## CHLRE_03g191900v5, Ubiquitin-like domain-containing protein in Chlamydomonas reinhardtii

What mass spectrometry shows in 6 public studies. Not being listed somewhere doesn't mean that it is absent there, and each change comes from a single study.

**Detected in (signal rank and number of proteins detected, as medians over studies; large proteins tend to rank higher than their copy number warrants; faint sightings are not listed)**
cultured cells [no. 2500 of 6200 (4 studies, 1200 to 3800)]

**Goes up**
Chlamydomonas reinhardtii cells grown photoautotrophically in TP medium (strains CC-124, CC-125 and CC-4375 IFT46::YFP); high light for 24 h vs normal light: 1.8x (n=12)
Chlamydomonas reinhardtii CC-4349 cells grown photoautotrophically; very low CO2 (24 h) vs high CO2, in wild type: 1.8x (n=6)